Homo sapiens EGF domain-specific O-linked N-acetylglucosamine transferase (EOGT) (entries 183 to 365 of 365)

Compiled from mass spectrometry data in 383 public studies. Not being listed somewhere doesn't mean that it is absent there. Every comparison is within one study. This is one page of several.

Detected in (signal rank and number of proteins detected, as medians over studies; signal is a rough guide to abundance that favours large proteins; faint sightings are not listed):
  MEG-01 cells | no. 4100 of 7400 (1 study)
  embryonic stem cells | no. 4300 of 8000 (2 studies, 3700 to 4900)
  iPSC-derived cardiomyocytes | no. 4500 of 8800 (2 studies, 3300 to 5800)
  HCT116 cells | no. 4200 of 7600 (8 studies, middle half 4000 to 4500)
  1BR3-hTERT cells | no. 4200 of 7400 (1 study)
  iPSC-derived macrophages | no. 3500 of 5300 (3 studies, 1700 to 4400)
  A549 cells | no. 4300 of 7800 (4 studies, 2800 to 4300)
  MDA-MB-468 cells | no. 5100 of 11000 (1 study)
  iPSC-derived myoblasts | no. 3700 of 5700 (1 study)
  SNU-C5 cells (Homo sapiens with Escherichia coli) | no. 4700 of 9100 (1 study)
  metastatic pancreatic ductal adenocarcinoma tumor | no. 4100 of 7000 (1 study)
  cholangiocytes | no. 4300 of 7500 (1 study)
  colorectal cancer organoids | no. 3900 of 6400 (1 study)
  NCI-H292 cells | no. 3800 of 6000 (1 study)
  lymphoma cell lines | no. 4700 of 9100 (1 study)
  LPS141 cells | no. 4000 of 6600 (1 study)
  liver | no. 3600 of 5200 (2 studies, 3100 to 4100)
  U2OS cells | no. 4400 of 7700 (6 studies, 3100 to 5100)
  MM.1S cells | no. 4600 of 8300 (1 study)
  SK-MEL-147 cells | no. 4500 of 8000 (1 study)
  NB1 cells | no. 4600 of 8300 (2 studies)
  A375 cells | no. 4500 of 8000 (5 studies, 2900 to 5600)
  SH-SY5Y cells | no. 4800 of 8900 (4 studies, 3200 to 6600)
  peripheral blood mononuclear cells | no. 3800 of 5700 (2 studies, 3400 to 4200)
  osteosarcoma cells | no. 4300 of 7100 (1 study)
  SNU-C5 cells | no. 4500 of 8000 (1 study)
  T cells | no. 3700 of 5400 (1 study)
  KM12SM cells | no. 4100 of 6700 (1 study)
  cultured adipocytes | no. 3900 of 6000 (1 study)
  BT-549 cells | no. 4300 of 7200 (2 studies, 4100 to 4500)
  blastocyst | no. 3900 of 5800 (1 study)
  BJ-5ta cells | no. 4100 of 6400 (1 study)
  SKOV3-IP1 cells | no. 4100 of 6300 (1 study)
  OPM-2 cells | no. 4600 of 8100 (1 study)
  cultured cancer cells | no. 4700 of 8300 (1 study)
  interventricular septum | no. 3800 of 5400 (1 study)
  NCI-H1975 cells | no. 4600 of 7900 (1 study)
  GAMG cells | no. 4300 of 7000 (2 studies, 3700 to 5000)
  head and neck squamous cell carcinoma tumor | no. 5000 of 9200 (1 study)
  Ishikawa cells | no. 4300 of 6800 (1 study)
  LX-2 cells | no. 4500 of 7300 (2 studies, 4100 to 4800)
  liver metastasis | no. 4400 of 7000 (1 study)
  HAP1 cells | no. 4900 of 8600 (3 studies, 4000 to 6200)
  T-REx-293 cells | no. 5000 of 8900 (1 study)
  TIG-3 cells | no. 4300 of 6700 (1 study)
  colon cancer cells | no. 4200 of 6100 (1 study)
  LNCaP cells | no. 4700 of 7800 (2 studies, 4000 to 5400)
  OECM-1 cells | no. 4400 of 6700 (1 study)
  cardiac organoids | no. 4300 of 6600 (1 study)
  RD cells | no. 4700 of 7700 (2 studies, 2900 to 6500)
  HEK293 cells | no. 4900 of 8200 (11 studies, middle half 3800 to 5400)
  SW480 cells | no. 5000 of 8500 (3 studies, 4300 to 5600)
  SK-MEL-2 cells | no. 4400 of 6600 (1 study)
  CD8+ CAR-T cells | no. 4500 of 6400 (1 study)
  MCF7 cells | no. 5000 of 8000 (2 studies)
  Merkel cell carcinoma xenograft tumor (Homo sapiens with Mus musculus) | no. 5800 of 11000 (1 study)
  Huh7 cells (Homo sapiens with Severe acute respiratory syndrome coronavirus 2) | no. 4900 of 7600 (1 study)
  articular chondrocytes | no. 4800 of 7200 (1 study)
  induced neurons | no. 4900 of 7600 (1 study)
  exocrine pancreas | no. 4700 of 6700 (1 study)
  embryoid bodies | no. 4800 of 7200 (1 study)
  prostate cancer cells | no. 5600 of 9600 (1 study)
  Calu-3 cells (Homo sapiens with Severe acute respiratory syndrome coronavirus 2) | no. 4900 of 7500 (2 studies, 4700 to 5200)
  293T cells (Homo sapiens with Severe acute respiratory syndrome coronavirus 2) | no. 5100 of 7600 (1 study)
  KBM-7 cells | no. 5100 of 7500 (1 study)
  mammary xenograft tumor (Homo sapiens with Mus musculus) | no. 5300 of 8300 (1 study)
  PSN1 cells | no. 5600 of 8900 (1 study)
  SW1463 cells | no. 5500 of 8600 (1 study)
  THP-1 macrophages (Homo sapiens with Vaccinia virus) | no. 5000 of 7200 (1 study)
  293T cells | no. 5200 of 7600 (1 study)
  NALM-6 cells | no. 5400 of 8100 (1 study)
  SU.86.86 cells | no. 5300 of 7900 (1 study)
  MEL202 R625G-DEG cells | no. 5300 of 7900 (1 study)
  gastric cancer cell lines | no. 5200 of 7500 (1 study)
  DLD-1 cells | no. 5800 of 9300 (2 studies, 5700 to 6000)
  OVCAR-3 cells | no. 5700 of 8700 (2 studies, 4800 to 6600)
  HT-29 cells | no. 5700 of 8600 (2 studies, 4900 to 6500)
  iPSC-derived dopaminergic neurons | no. 5800 of 8800 (1 study)
  Mast97 cells | no. 5800 of 8700 (1 study)
  Flp-In T-REx 293 cells | no. 5700 of 8300 (1 study)
  KYSE-270 cells | no. 5700 of 8300 (1 study)
  colorectal tumor | no. 6500 of 10000 (1 study)

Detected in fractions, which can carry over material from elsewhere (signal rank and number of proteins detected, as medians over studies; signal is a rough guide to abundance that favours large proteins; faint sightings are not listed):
  umbilical vein endothelial cells, mitochondria (Homo sapiens with Acinetobacter baumannii) | no. 650 of 2600 (1 study)
  HEK293T cells, REEP5-positive ER membrane vesicles | no. 790 of 3700 (1 study)
  IMR-90 cells, soluble fraction | no. 1500 of 7100 (1 study)

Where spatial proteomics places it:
  endoplasmic reticulum | U2OS cells, MRC-5 cells, fibroblasts, liver, HEK293 cells, THP-1 cells, A549 cells

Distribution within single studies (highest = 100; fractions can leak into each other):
  thyroid cancer cells 100, biliary tract cancer cell lines 64, skin cancer cell lines 57, central nervous system cancer cell lines 56, down to bone cancer cell lines 16
  BT-549 cells 100, HCC1569 cells 74, HCC70 cells 52, HCC1937 cells 48, down to SK-BR-3 cells 28
  BT-20 cells 100, HCC1143 cells 64, CAL-51 cells 60, HCC38 cells 51, down to MCF7 cells 36
  BT-549 cells 100, MDA-MB-231 cells 78, MDA-MB-453 cells 61, HCC2157 cells 57, down to SUM185PE cells 52
  hepatic stellate cells 100, liver sinusoidal endothelial cells 65, Kupffer cells 34, hepatocytes 8
  foreskin fibroblasts 100, induced pluripotent stem cells 47, embryoid bodies 45
  RKO cells 100, induced pluripotent stem cells 46, HT-29 cells 19
  CCRF-HSB-2 cells 100, COG-LL-394h cells 100, TALL-104 cells 97, HAL-01 cells 92, down to ALL-PO cells 16
  HUVEC 100, iPSC-derived endothelial cells 95, induced pluripotent stem cells 9
  HLF cells 100, SNU-387 cells 85, PLC/PRF/5 cells 76, HLE cells 69, down to PH5CH hepatocytes 15
  LPS141 cells 100, NCI-H2030 cells 82, SK-MEL-2 cells 77, SK-MEL-147 cells 67, down to MCF7 cells 18
  PANC-1 cells 100, HPAC cells 40, SW1990 cells 12, Panc 10.05 cells 8, down to MIA PaCa-2 cells 1
  HLF cells 100, SNU-387 cells 85, PLC/PRF/5 cells 76, HLE cells 69, down to PH5CH-LTm cells 14
  fractions of HEK293T cells: REEP5-positive ER membrane vesicles 100, microsomes 16, whole 9
  fractions of HEK293T cells: SEC61b-positive ER membrane vesicles 100, microsomes 27, whole 12
  fractions of MDA-MB-231 cells: motile vesicles 100, large extracellular vesicles 48, blebbisomes 41, small extracellular vesicles 5

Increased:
  human A1847 ovarian cancer cells | thalidomide-degrader-resistant vs parental | 2× (n=4)
  human ASC/TERT1 adipose-derived mesenchymal stem cells carrying an empty vector | osteogenic induction for 14 days vs growth medium (day 0), mock control cells | 2.6× (n=3)
  human ASC/TERT1 adipose-derived mesenchymal stem cells carrying a control shRNA vector | osteogenic induction for 14 days vs growth medium (day 0), control shRNA cells | 1.7× (n=3)
  primary human coronary artery endothelial cells cultured for 7 days | 1% O2 vs 20% O2 for 7 days | 1.6× (n=5)
  cultured human cells (FamC set) | Torin plus ATR inhibitor vs Torin alone | 1.5× (n=4)
  cultured human cells (FamB set) | Torin plus ATR inhibitor vs Torin alone | 1.4× (n=4)
  human GSC456 glioblastoma stem cells | YRDC knockdown vs control knockdown, both in high threonine medium | 1.6× (n=4)
  human HCC827 lung adenocarcinoma cells | gefitinib-resistant HCC827/GR vs parental HCC827 | 2× (n=3)
  human HEK293 cells | AOX expression in COX6B1 knockout vs COX6B1 knockout | 1.5× (n=3)
  human HEK293T cells | chronic heat stress 39 °C for 4 days vs 37 °C, wild type | 1.5× (n=3)
  human HT-1080 cells | PSTK knockout vs wild type | 1.6× (n=5)
  human HT-1080 cells | PSTK knockout vs wild type, both treated with BSO | 1.7× (n=5)
  human iPSC-derived cardiomyocytes | day 60 vs day 5 of maturation, cTnC D65A mutant | 2.4× (n=3)
  human iPSC-derived endothelial cells vs human induced pluripotent stem cells | iPSC-derived endothelial cells (day 21) vs undifferentiated iPSCs | 11× (n=3)
  human Ff-I01 iPSCs differentiated into hepatocyte-like cells in 2D culture | day 4 of differentiation vs day 0 iPSCs | 3× (n=2)
  human Ff-I01 iPSCs differentiated into hepatocyte-like cells in 2D culture | day 7 of differentiation vs day 0 iPSCs | 3.1× (n=3)
  human Ff-I01 iPSCs differentiated into hepatocyte-like cells in 2D culture | day 9 of differentiation vs day 0 iPSCs | 2.3× (n=3)
  human Ff-I01 iPSCs differentiated into hepatocyte-like cells in 2D culture | day 11 of differentiation vs day 0 iPSCs | 1.9× (n=3); this study has 3 more such comparisons
  immune cell-depleted cell pellets (tumor, hepatocyte and stromal cells) from liver tissue of patients with hepatocellular carcinoma | hepatocellular carcinoma tumor vs adjacent non-tumorous liver | 3.4× (n=29)
  human MDA-MB-231 breast cancer cells | palbociclib (7 days) vs DMSO, in serum-containing medium | 1.5× (n=2)
  human MDA-MB-231 breast cancer cells | palbociclib (7 days) vs DMSO, serum-free medium for the last 24 h | 1.4× (n=3)
  human MDA-MB-468 breast cancer cells | CD44 siRNA knockdown vs control | 1.4× (n=3)
  human MM.1S multiple myeloma cells | E14 (1 µM, 18 h) vs DMSO | 1.7× (n=4)
  human MOLM-13 acute myeloid leukemia cells | 0.5 µM decitabine vs untreated | 2.9× (n=4)
  primary human myotubes differentiated in culture from skeletal muscle myoblasts in serum-free medium | IGF1 supplementation vs none, day 3 of differentiation | 1.5× (n=4)
  human SH-SY5Y neuroblastoma cells | FT671 vs DMSO, undifferentiated | 2.2× (n=3)
  human THP-1 cells | Semliki Forest virus infection vs mock | 3.1× (n=4)
  PMA-differentiated human THP-1 macrophages | MVA infection (4 h) vs mock-infected (4 h) | 1.4× (n=2)
  PMA-differentiated human THP-1 macrophages | MVA infection (12 h) vs mock-infected (12 h) | 2.2× (n=2)
  PMA-differentiated human THP-1 macrophages | MVA infection with cytosine arabinoside (12 h) vs mock-infected (12 h) | 2.2× (n=2)
  PMA-differentiated human THP-1 macrophages | heat-inactivated MVA (12 h) vs mock-infected (12 h) | 1.5× (n=2)
  human U-2 OS osteosarcoma cells | CPSF6 knockdown vs non-silencing control, both at 37 °C | 2× (n=4)
  human U-2 OS osteosarcoma cells | CPSF6 knockdown vs non-silencing control, both at 32 °C | 1.8× (n=4)
  human U-2 OS osteosarcoma cells | CPSF6 knockdown vs non-silencing control, both at 39 °C | 2.4× (n=4)

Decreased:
  human 22Rv1 prostate cancer cells vs human RWPE-1 benign prostate epithelial cells | 22Rv1 prostate cancer cells vs benign RWPE-1 cells, both in MEM | 2× (n=3)
  primary human brain astrocytes cultured from healthy cortical tissue | HIV-1 and SARS-CoV-2 co-infection vs mock | 1.6× (n=3)
  surgically resected breast tissue from patients with triple-negative breast cancer | triple-negative breast tumor vs matched adjacent non-tumor tissue | 1.9× (n=9)
  primary normal human bronchial epithelial cells (NHBE) grown in culture | DZNep vs vehicle, SARS-CoV infected | 1.7× (n=6)
  primary normal human bronchial epithelial cells (NHBE) grown in culture | SARS-CoV infection vs mock, both vehicle-treated | 1.6× (n=6)
  primary normal human bronchial epithelial cells (NHBE) grown in culture | SARS-CoV-2 infection vs mock, both vehicle-treated | 2.1× (n=6)
  human neural stem cells differentiated in culture for 14 days vs human neural stem cells in culture | 14 days of differentiation (PBS) vs undifferentiated | quantified only in undifferentiated (n=3)
  patient-derived GNS166 glioma stem cells cultured as adherent neural stem cell cultures | 5 µM FRB44 vs untreated | 1.8× (n=4)
  human HEK293 cells grown on galactose medium | HA-tagged Orf9b expression vs mock, in wild-type cells | quantified only in WT mock (n=4)
  immature hepatocytes (day 16 of differentiation) derived from human embryonic stem cells | HNF4A DNA-binding domain deletion vs wild type, at day 16 | 1.6× (n=4)
  H9 human embryonic stem cells differentiating into induced neurons by NGN2 induction | day 4 vs day 0 of neuronal differentiation | 1.8× (n=2)
  H9 human embryonic stem cells differentiating into induced neurons by NGN2 induction | day 6 vs day 0 of neuronal differentiation | 2.2× (n=2)
  H9 human embryonic stem cells differentiating into induced neurons by NGN2 induction | day 8 vs day 0 of neuronal differentiation | 2.6× (n=2)
  H9 human embryonic stem cells differentiating into induced neurons by NGN2 induction | day 10 vs day 0 of neuronal differentiation | 3.1× (n=2)
  H9 human embryonic stem cells differentiating into induced neurons by NGN2 induction | day 12 vs day 0 of neuronal differentiation | 4× (n=2)
  human iPSC-derived cells carrying doxycycline-inducible NGN2, cultured feeder-free | day 7 of neuronal induction vs undifferentiated iPSCs | 3.2× (n=3)
  human iPSC-derived cells carrying doxycycline-inducible NGN2, cultured feeder-free | day 14 of neuronal induction vs undifferentiated iPSCs | 3.4× (n=3)
  human induced pluripotent stem cells 201B7 vs human dermal fibroblasts HDF1388 in culture | iPSC 201B7 vs parental dermal fibroblasts | 2.4× (n=3)
  infrarenal abdominal aorta tissue from human adults | aneurysm tissue without thrombus vs control aorta | 5.6× (n=5)
  human iPSC-derived cardiomyocytes | day 60 vs day 5 of maturation, wild type | 3.1× (n=3)
  human KOLF2.1J iPSCs differentiated into neurons in culture | day 10 of neuronal differentiation vs undifferentiated iPSCs | 1.8× (n=5)
  human KOLF2.1J iPSCs differentiated into neurons in culture | day 14 of neuronal differentiation vs undifferentiated iPSCs | 3.5× (n=5)
  human KOLF2.1J iPSCs differentiated into neurons in culture | day 21 of neuronal differentiation vs undifferentiated iPSCs | 2.8× (n=5)
  human K562 leukemia cells | CDS2 knockout vs control sgRNA | 2.2× (n=4)
  primary human monocyte-derived macrophages differentiated in vitro from blood CD14+ monocytes | M2a (M-CSF, then IL-4 and IL-13) vs M1 (GM-CSF, then LPS and IFN-γ) | quantified only in M1 (n=4)
  patient-derived organoids from metastatic prostate cancer (line B110L) | olaparib plus abiraterone vs olaparib alone (24 h) | 5.8× (n=2)
  human ReNcell neural stem cells differentiated into neurons | day 3 vs day 0 of neuronal induction, 2D culture | 1.6× (n=2)
  human ReNcell neural stem cells differentiated into neurons | day 18 vs day 0 of neuronal induction, 2D culture | 1.7× (n=2)
  in vitro differentiated human SGBS adipocytes | 10 µM TBBPA vs DMSO (8 days) | 2.9× (n=4)
  in vitro differentiated human SGBS adipocytes | 10 µM TCBPA vs DMSO (8 days) | 1.9× (n=4)
  human SUM159 breast cancer cells | MZ1-resistant vs parental | 2.1× (n=4)
  tissue-engineered human veins | reconditioning with whole blood vs decellularized | 1.6× (n=15)

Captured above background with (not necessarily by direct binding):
  streptavidin pull-downs of cell-surface proximity-labelled human MEL562 melanoma cells | TLR7 probe vs IgG control | 8.4× (n=3)

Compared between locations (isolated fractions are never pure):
  Homo sapiens CD4+ T cells | membrane/organelle fraction vs cytosol, resting cells | 2.7× higher (n=3)
  cortical brain tissue of healthy adult humans | isolated cerebral vessels vs bulk cortical tissue | 21× higher (n=4)
  Homo sapiens | fibroblasts vs iPSCs | 2.1× higher (n=3)
  Homo sapiens | foreskin fibroblasts vs H9 embryonic stem cells | 1.3× higher (n=3)
  Homo sapiens | immortalized HCMEC/D3 cells vs primary HBMVEC | 2.3× lower (n=3)
  human HEK293T cells expressing cleavable epitope-tagged REEP5 | microsomes vs cell lysate | 1.9× higher (n=3)
  human HEK293T cells expressing cleavable epitope-tagged SEC61b | microsomes vs cell lysate | 2.2× higher (n=3)
  Homo sapiens | hepatic stellate cells vs hepatocytes | 14× higher (n=3)
  Homo sapiens | HepG2 cells vs PH5CH hepatocytes | 2.9× higher (n=3)
  Homo sapiens | HLE cells vs PH5CH hepatocytes | 4.3× higher (n=3)
  Homo sapiens | HUVECs vs iPSCs | 11× higher (n=3)
  Homo sapiens | liver sinusoidal endothelial cells vs hepatocytes | 5.9× higher (n=3)
  extracellular vesicles from human MDA-MB-231 breast cancer cells | MoVes vs small EVs | 21× higher (n=3)
  Homo sapiens | RKO cells vs iPSCs | 2.1× higher (n=3)